SIL1 (Nucleotide exchange factor SIL1) in Homo sapiens (entries 1 to 264 of 529)

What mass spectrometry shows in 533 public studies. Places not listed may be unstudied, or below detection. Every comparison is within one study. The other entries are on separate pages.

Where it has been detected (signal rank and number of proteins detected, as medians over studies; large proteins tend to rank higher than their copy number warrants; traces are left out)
  seminal plasma  rank 60 of 460 (2 studies, 48 to 72)
  semen  rank 110 of 1300 (2 studies, 81 to 150)
  germinal vesicle oocytes  rank 690 of 6000 (1 study)
  2-cell embryo  rank 690 of 6100 (1 study)
  tear fluid  rank 550 of 2700 (6 studies, 200 to 2000)
  breast milk  rank 230 of 460 (1 study)
  HBEC3-KT cells  rank 880 of 4600 (1 study)
  oocytes  rank 570 of 1900 (1 study)
  DKFZ-BT66 cells  rank 1000 of 5700 (1 study)
  valve interstitial cells  rank 1300 of 7600 (1 study)
  blastocyst  rank 1200 of 5800 (1 study)
  sperm  rank 970 of 3300 (8 studies, middle half 770 to 1200)
  cardiac microtissue  rank 990 of 3300 (1 study)
  sputum  rank 790 of 1900 (2 studies, 750 to 830)
  MRC-5 cells  rank 1400 of 5900 (1 study)
  LNCaP cells  rank 1400 of 6000 (7 studies, 1100 to 3600)
  BJ fibroblasts  rank 960 of 2500 (1 study)
  mammary epithelial and breast cancer cell lines  rank 1300 of 4300 (1 study)
  DKFZ-BT40 cells  rank 1500 of 5600 (1 study)
  inner annulus fibrosus  rank 620 of 970 (1 study)
  blood serum  rank 730 of 1300 (1 study)
  osteoblasts  rank 1700 of 7100 (1 study)
  SaOS-2 cells  rank 1700 of 7000 (1 study)
  seminal vesicle  rank 890 of 1800 (1 study)
  NP/inner annulus fibrosus  rank 670 of 990 (1 study)
  cultured cancer cells  rank 1900 of 8300 (1 study)
  HBLAK cells  rank 1100 of 2400 (1 study)
  cerebrospinal fluid  rank 720 of 1100 (5 studies, 540 to 990)
  skeletal muscle myotubes  rank 1300 of 3400 (2 studies, 1200 to 1400)
  HMC3 cells  rank 2000 of 8100 (2 studies, 1400 to 2600)
  bone marrow mesenchymal stem cells  rank 1700 of 5500 (2 studies, 1600 to 1800)
  cultured adipocytes  rank 1800 of 6000 (1 study)
  MRC-5 cells (Homo sapiens with Simian adenovirus Y25 with Severe acute respiratory syndrome coronavirus 2)  rank 1800 of 5900 (1 study)
  myospheres  rank 1200 of 2500 (1 study)
  pancreatic cancer cells  rank 1900 of 6300 (3 studies, 1800 to 3000)
  hepatocyte spheroids  rank 1500 of 3700 (1 study)
  HFFF-TERT fibroblasts (Homo sapiens with human cytomegalovirus)  rank 1900 of 5800 (1 study)
  N/TERT-1 keratinocytes  rank 2100 of 6900 (1 study)
  ocular surface  rank 1000 of 1600 (1 study)
  amniotic fluid  rank 1100 of 1700 (2 studies, 1000 to 1100)
  LNCaP AI cells  rank 2100 of 6700 (1 study)
  pericytes (Homo sapiens with Severe acute respiratory syndrome coronavirus 2)  rank 2000 of 6500 (1 study)
  cholangiocytes  rank 2200 of 7500 (1 study)
  placenta barrier model  rank 2100 of 7000 (1 study)
  myoblasts  rank 1500 of 3400 (1 study)
  pericytes (Homo sapiens with Human immunodeficiency virus 1 with Severe acute respiratory syndrome coronavirus 2)  rank 2100 of 6500 (1 study)
  hepatic stellate cells  rank 2100 of 6400 (1 study)
  iPSC-derived endothelial cells  rank 2200 of 6700 (1 study)
  RD cells  rank 2300 of 7700 (2 studies, 1700 to 3000)
  dental pulp stem cells  rank 1800 of 4400 (1 study)
  myoblasts (Homo sapiens with Zika virus)  rank 1500 of 3300 (1 study)
  SK-N-BE(2) cells  rank 2300 of 7600 (1 study)
  pancreatic islets  rank 1900 of 4700 (3 studies, 1300 to 2600)
  RD cells (Homo sapiens with Enterovirus A71)  rank 1400 of 2600 (1 study)
  TT cells  rank 2500 of 8100 (1 study)
  OV231 cells  rank 2300 of 7200 (1 study)
  prostate tumor orthograft (Homo sapiens with Mus musculus)  rank 1400 of 2700 (1 study)
  CuFi-5 cells  rank 1700 of 3700 (1 study)
  pancreatic β-like cell spheroids  rank 1400 of 2400 (1 study)
  iPSC-derived astrocytes  rank 2300 of 6800 (4 studies, 1900 to 3800)
  monocyte-derived macrophages  rank 2200 of 6300 (2 studies, 1700 to 2700)
  pericytes  rank 2300 of 6500 (1 study)
  osteosarcoma cells  rank 2400 of 7100 (1 study)
  granulosa cells  rank 1800 of 4000 (2 studies, 1700 to 1900)
  pancreas  rank 2100 of 5500 (2 studies, 1100 to 3100)
  HCT-15 cells  rank 2200 of 5900 (2 studies, 1400 to 3100)
  HEL cells  rank 2200 of 5500 (1 study)
  MEG-01 cells  rank 2500 of 7300 (2 studies, 1400 to 3600)
  astrocytes  rank 2200 of 5600 (1 study)
  Tig120 fibroblasts  rank 1800 of 3500 (1 study)
  skin fibroblasts  rank 2300 of 5700 (3 studies, 1400 to 3900)
  cardiac fibroblasts  rank 1900 of 3900 (1 study)
  hTERT-BJ-5ta fibroblasts  rank 1500 of 2300 (1 study)
  THP-1 macrophages  rank 2200 of 5200 (6 studies, 1400 to 3200)
  skeletal muscle fibers  rank 1700 of 3200 (1 study)
  NCI-H660 cells  rank 3000 of 9500 (1 study)
  astrocytes (Homo sapiens with Severe acute respiratory syndrome coronavirus 2)  rank 2300 of 5600 (1 study)
  Merkel cell carcinoma xenograft tumor (Homo sapiens with Mus musculus)  rank 3200 of 11000 (1 study)
  microglia  rank 2700 of 7200 (1 study)
  NCH82 cells  rank 1600 of 2600 (1 study)
  mesenchymal stem cells  rank 2200 of 4800 (4 studies, 1700 to 3800)
  kidney tubular epithelial cells  rank 3000 of 9200 (1 study)
  astrocytes (Homo sapiens with Human immunodeficiency virus 1 with Severe acute respiratory syndrome coronavirus 2)  rank 2400 of 5600 (1 study)
  RH36 cells  rank 2100 of 4300 (1 study)
  KBM-7 cells  rank 2700 of 7500 (1 study)
  SU.86.86 cells  rank 2800 of 7900 (1 study)
  prostate cancer cells  rank 2900 of 8400 (2 studies, 1600 to 4300)
  PEO1 cells  rank 2600 of 6300 (1 study)
  fibroblasts (Homo sapiens with Human betaherpesvirus 5)  rank 2700 of 6900 (1 study)
  jejunal enteroids  rank 2700 of 6700 (1 study)
  enteroids  rank 2600 of 6300 (1 study)
  fibroblasts  rank 2800 of 7000 (4 studies, 2300 to 3400)
  BeWo b30 cells  rank 2100 of 4000 (1 study)
  fibroblasts (Homo sapiens with human cytomegalovirus)  rank 2700 of 6600 (1 study)
  OVCAR-8 cells  rank 2600 of 6000 (1 study)
  Kasumi-1 cells  rank 2400 of 5000 (2 studies, 1800 to 2900)
  BT-549 cells  rank 2800 of 7000 (3 studies, 2100 to 4000)
  iPSC-derived cardioids  rank 2300 of 4600 (1 study)
  bone marrow plasma cells  rank 2400 of 4900 (2 studies, 1800 to 2900)
  HSMM-C3 cells  rank 2200 of 4100 (1 study)
  HFF-1 cells (Homo sapiens with Human betaherpesvirus 5)  rank 2400 of 5100 (1 study)
  BE(2)-C cells  rank 3000 of 7400 (1 study)
  HFFF-TERT fibroblasts  rank 2900 of 6900 (2 studies, 2000 to 3700)
  testis  rank 2600 of 5700 (1 study)
  451Lu cells  rank 2200 of 4000 (1 study)
  LPS141 cells  rank 2800 of 6600 (1 study)
  MCF-7 cells  rank 2900 of 7000 (14 studies, middle half 2500 to 3700)
  ARPE-19 cells  rank 3200 of 8300 (1 study)
  THP-1 cells  rank 2700 of 6100 (9 studies, middle half 2600 to 3000)
  NCI-H929 cells  rank 3200 of 8500 (1 study)
  patient-derived tumoroids  rank 2900 of 6600 (1 study)
  MCF10A cells  rank 2900 of 6800 (6 studies, 1600 to 4300)
  LM2 cells  rank 3000 of 7400 (1 study)
  retinal pigment epithelium  rank 3000 of 7100 (1 study)
  KYSE-270 cells  rank 3200 of 8300 (1 study)
  MDA-MB-415 cells  rank 2300 of 4000 (1 study)
  SNU-387 cells  rank 2800 of 6300 (2 studies, 1700 to 4000)
  skin organoid epidermis  rank 3000 of 7100 (1 study)
  THP-1 cells (Homo sapiens with Mycobacterium marinum)  rank 2000 of 3100 (1 study)
  differentiated neural progenitor cells  rank 2800 of 5900 (1 study)
  OMM2.3 cells  rank 2100 of 3300 (1 study)
  glioblastoma stem cells  rank 2100 of 3400 (1 study)
  UPMM3 cells  rank 2100 of 3200 (1 study)
  BJ-5ta cells  rank 2900 of 6400 (1 study)
  HCC1937 cells  rank 2300 of 4100 (1 study)
  meibomian gland carcinoma cells  rank 2300 of 3800 (1 study)
  coronary artery smooth muscle cells  rank 2300 of 3800 (1 study)
  EA.hy926 cells  rank 3300 of 7900 (2 studies, 2400 to 4100)
  ovarian clear cell carcinoma cells  rank 2900 of 6100 (1 study)
  giant cell tumor of bone cells  rank 3100 of 7000 (1 study)
  foreskin fibroblasts  rank 3200 of 7200 (1 study)
  Ewing sarcoma cells  rank 3200 of 7300 (1 study)
  A431 cells  rank 3300 of 8000 (2 studies, 3200 to 3400)
  Hs 578T cells  rank 2800 of 5600 (2 studies, 2700 to 2900)
  A2780 cells  rank 3200 of 7300 (3 studies, 1700 to 4400)
  glioblastoma cells  rank 3100 of 6700 (2 studies, 1900 to 4200)
  LM3 cells  rank 2700 of 5300 (1 study)
  DAOY cells  rank 3200 of 7000 (1 study)
  imBMEP-A cells  rank 2200 of 3500 (1 study)
  DU145 cells  rank 2900 of 6000 (1 study)
  RKO cells  rank 3200 of 7000 (5 studies, 2400 to 3400)
  melanoma  rank 3300 of 7400 (2 studies, 2400 to 4100)
  choroid plexus organoids  rank 3000 of 6300 (1 study)
  HaCaT cells (Homo sapiens with Human alphaherpesvirus 1)  rank 3100 of 6600 (1 study)
  PNT1A cells  rank 2800 of 5300 (1 study)
  jejunal enterocytes  rank 3000 of 6200 (1 study)
  adipocytes  rank 2100 of 3000 (1 study)
  N/TERT keratinocytes  rank 2600 of 4700 (1 study)
  hepatocytes  rank 2700 of 5200 (2 studies, 2000 to 3500)
  dermal fibroblasts  rank 2800 of 5300 (8 studies, middle half 2000 to 2900)
  carotid atherosclerotic plaque  rank 2500 of 4400 (1 study)
  thoracic aorta  rank 3200 of 6800 (1 study)
  SK-MEL-28 cells  rank 4000 of 11000 (1 study)
  proximal tubular epithelial cells  rank 3100 of 6400 (1 study)
  H4 cells  rank 2800 of 5100 (1 study)
  CHME3 cells  rank 2400 of 3800 (1 study)
  lung adenocarcinoma cells  rank 3300 of 7100 (2 studies, 3200 to 3300)
  DLD-1 cells  rank 3400 of 7800 (4 studies, 2100 to 4500)
  LS180 cells  rank 4000 of 11000 (1 study)
  Huh7 cells (Homo sapiens with SARS coronavirus)  rank 3100 of 6500 (1 study)
  HFFF2 cells  rank 3200 of 6700 (1 study)
  exocrine pancreas  rank 3000 of 5800 (2 studies, 2600 to 3400)
  fibroblasts (Homo sapiens with Murine respirovirus)  rank 3400 of 7300 (1 study)
  bone marrow mesenchymal stromal cells  rank 2700 of 4800 (2 studies, 2500 to 3000)
  Calu-3 cells  rank 3400 of 7400 (2 studies, 2900 to 3900)
  gingival fibroblasts (Homo sapiens with Human alphaherpesvirus 1)  rank 2800 of 5200 (1 study)
  trophoblast stem cells  rank 2800 of 5200 (2 studies, 2700 to 3000)
  GSC456 glioblastoma stem cells  rank 3300 of 7000 (1 study)
  OV81.2 cells  rank 3400 of 7200 (1 study)
  HFFF-TERT fibroblasts (Homo sapiens with Human betaherpesvirus 5)  rank 3300 of 7000 (2 studies, 3100 to 3500)
  MIA PaCa-2 cells  rank 3200 of 6500 (6 studies, 2600 to 3900)
  liver  rank 2900 of 5300 (5 studies, 1600 to 4100)
  low-grade serous ovarian cancer cells  rank 2300 of 3400 (1 study)
  THP-1 macrophages (Homo sapiens with Vaccinia virus)  rank 3400 of 7200 (1 study)
  A549 cells (Homo sapiens with Human adenovirus C serotype 5)  rank 3000 of 5600 (1 study)
  OVCAR-3 cells  rank 3700 of 8700 (2 studies, 3000 to 4500)
  MEL202 R625G-DEG cells  rank 3600 of 7900 (1 study)
  tumor pericytes  rank 3000 of 5600 (1 study)
  brain microvascular endothelial cells  rank 3300 of 6500 (2 studies, 3200 to 3300)
  AGS cells  rank 3200 of 6400 (2 studies, 3200 to 3300)
  HaCaT cells  rank 3700 of 8400 (3 studies, 2800 to 5000)
  cancer-associated fibroblasts  rank 3300 of 6700 (2 studies, 2100 to 4600)
  pancreatic duct-like organoids  rank 2900 of 5200 (2 studies, 2800 to 3000)
  MDA-MB-231-LM2 cells  rank 3100 of 5600 (1 study)
  monocyte-derived mature dendritic cells  rank 2600 of 3900 (1 study)
  iPSC-derived astrocytes (Homo sapiens with JC polyomavirus)  rank 3600 of 7600 (1 study)
  mature monocyte-derived dendritic cells  rank 2600 of 3800 (1 study)
  OVSAHO cells  rank 3000 of 5000 (1 study)
  keratinocytes  rank 2900 of 4900 (1 study)
  A549-hACE2 cells  rank 3400 of 6700 (1 study)
  midbrain organoids  rank 3300 of 6300 (1 study)
  SCaBER cells  rank 3100 of 5400 (1 study)
  umbilical vein endothelial cells  rank 3200 of 5900 (3 studies, 2700 to 3600)
  HT-1080 cells  rank 3900 of 8500 (2 studies, 3500 to 4300)
  1BR3-hTERT cells  rank 3600 of 7400 (1 study)
  colorectal tumor  rank 3800 of 8000 (2 studies, 2300 to 5300)
  NCI-H1975 cells  rank 3800 of 7900 (1 study)
  Flp-In T-REx 293 cells  rank 3900 of 8300 (1 study)
  SUM159PT cells  rank 3200 of 5600 (5 studies, 2600 to 4200)
  organotypic epidermis  rank 3500 of 6700 (1 study)
  HepG2 cells  rank 3800 of 8000 (10 studies, middle half 3000 to 4800)
  trophectoderm-like cells  rank 4000 of 8600 (1 study)
  HEK293T cells  rank 3800 of 7800 (11 studies, middle half 3300 to 4700)
  Huh7 cells (Homo sapiens with MERS coronavirus)  rank 3600 of 6900 (1 study)
  GAMG cells  rank 3600 of 7000 (2 studies, 3400 to 3800)
  pancreatic neuroendocrine neoplasm  rank 3600 of 7000 (1 study)
  JJN-3 cells  rank 4000 of 8400 (1 study)
  ovarian tumor  rank 3800 of 7700 (2 studies, 3700 to 3900)
  iPSC-derived cardiomyocytes  rank 3500 of 6500 (3 studies, 3100 to 5400)
  HMy2.C1R cells  rank 3800 of 7700 (1 study)
  LS1034 cells  rank 3900 of 7900 (1 study)
  MDA-MB-231 cells  rank 3500 of 6400 (13 studies, middle half 2800 to 3800)
  BLM cells  rank 3800 of 7700 (1 study)
  K562 cells  rank 3700 of 7000 (11 studies, middle half 3000 to 4000)
  synovial fibroblasts  rank 3400 of 6000 (1 study)
  Caco-2 cells  rank 3300 of 5800 (2 studies, 2800 to 3900)
  mammary xenograft tumor (Homo sapiens with Mus musculus)  rank 4000 of 8300 (1 study)
  HCCLM3 cells  rank 3400 of 5800 (1 study)
  A549 cells (Homo sapiens with Influenza A virus)  rank 4100 of 8600 (1 study)
  A549-hACE2 cells (Homo sapiens with Severe acute respiratory syndrome coronavirus 2)  rank 3600 of 6700 (1 study)
  SK-N-BE(2)-C cells  rank 3000 of 4700 (1 study)
  HUVEC  rank 3600 of 6500 (5 studies, 2500 to 5400)
  JHOC-5 cells  rank 3700 of 6900 (2 studies, 3100 to 4200)
  HFF-1 cells  rank 3300 of 5400 (3 studies, 2600 to 3500)
  gastric cancer cell lines  rank 3900 of 7500 (1 study)
  lung  rank 4400 of 9800 (2 studies, 2800 to 6000)
  craniopharyngioma  rank 3200 of 5300 (1 study)
  A549 cells  rank 3900 of 7400 (15 studies, middle half 3500 to 4300)
  glioma stem cells  rank 3800 of 7000 (3 studies, 1800 to 3900)
  BT-20 cells  rank 3500 of 6000 (2 studies, 2600 to 4400)
  RC-K8 cells  rank 4000 of 7800 (1 study)
  breast tumor  rank 3300 of 5400 (2 studies, 2400 to 4300)
  intestinal epithelial cell monolayers  rank 3400 of 5500 (1 study)
  SK-BR-3 cells  rank 3400 of 5600 (1 study)
  THP-1 cells (Homo sapiens with Semliki Forest virus)  rank 3200 of 4900 (1 study)
  Caco-2 cells (Homo sapiens with Severe acute respiratory syndrome coronavirus 2)  rank 3900 of 7400 (1 study)
  iPSC-derived midbrain dopaminergic neurons  rank 3800 of 6800 (2 studies, 3200 to 4400)
  A-498 cells  rank 4000 of 7400 (1 study)
  SW480 cells  rank 4100 of 7900 (3 studies, 2600 to 4800)
  Calu-3 cells (Homo sapiens with Severe acute respiratory syndrome coronavirus 2)  rank 4000 of 7400 (3 studies, 3100 to 4600)
  ME-1 cells  rank 3500 of 5800 (1 study)
  1321N1 cells  rank 4800 of 11000 (1 study)
  cervical squamous cell carcinoma cells  rank 3700 of 6300 (1 study)
  HAP1 cells  rank 4000 of 7200 (7 studies, 3600 to 4600)
  TEX cells  rank 3800 of 6800 (1 study)
  KURAMOCHI cells  rank 3300 of 5100 (1 study)
  Huh7 cells  rank 4000 of 7500 (8 studies, middle half 3300 to 4500)
  NCI-H2030 cells  rank 3700 of 6200 (1 study)
  EGI-1 cells  rank 3600 of 5800 (1 study)
  hTERT RPE-1 cells  rank 4100 of 7800 (2 studies, 3900 to 4300)
  MV4-11 cells  rank 4000 of 7400 (3 studies, 3800 to 5000)
  MCF7 and T47D cells  rank 4000 of 7400 (1 study)
  NCI-H1568 cells  rank 4000 of 7200 (1 study)
  SK-OV-3 cells  rank 3300 of 4900 (1 study)
  SET-2 cells  rank 3600 of 5900 (1 study)
  WM239A cells  rank 4000 of 7200 (1 study)
  SK-MEL-2 cells  rank 3800 of 6600 (1 study)
  iPSC-derived macrophages  rank 3800 of 6400 (2 studies, 2000 to 5500)
  K029A cells  rank 3800 of 6600 (1 study)
  myocardium  rank 3700 of 6000 (1 study)
  MM.1S cells  rank 3900 of 6800 (3 studies, 3100 to 4300)
  liver sinusoidal endothelial cells  rank 4000 of 6800 (1 study)
  A375 cells  rank 4100 of 7400 (6 studies, 2900 to 5400)
  LS174T cells  rank 3700 of 6000 (1 study)